Schizosaccharomyces pombe leu3 – 2-isopropylmalate synthase [O59736]

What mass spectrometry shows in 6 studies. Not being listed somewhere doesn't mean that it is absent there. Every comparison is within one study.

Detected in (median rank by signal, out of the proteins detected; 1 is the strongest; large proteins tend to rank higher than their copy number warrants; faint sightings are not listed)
  cultured cells [rank 240 of 1800 (4 studies, 64 to 340)]

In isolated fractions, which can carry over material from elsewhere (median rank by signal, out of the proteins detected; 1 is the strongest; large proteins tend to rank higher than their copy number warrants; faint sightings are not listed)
  cultured cells, culture medium [rank 720 of 2800 (1 study)]

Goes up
  phosphate starvation for 12 h vs phosphate-replete medium, in culture medium of Schizosaccharomyces pombe cells grown in defined synthetic medium for 12 h: 2.2× (n=3)

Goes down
  phosphate-free medium for 8 h vs before starvation, in Schizosaccharomyces pombe whole-cell lysates: 1.4×
  phosphate-free medium for 12 h vs before starvation, in Schizosaccharomyces pombe whole-cell lysates: 1.5×
  phosphate-free medium for 24 h vs before starvation, in Schizosaccharomyces pombe whole-cell lysates: 1.5×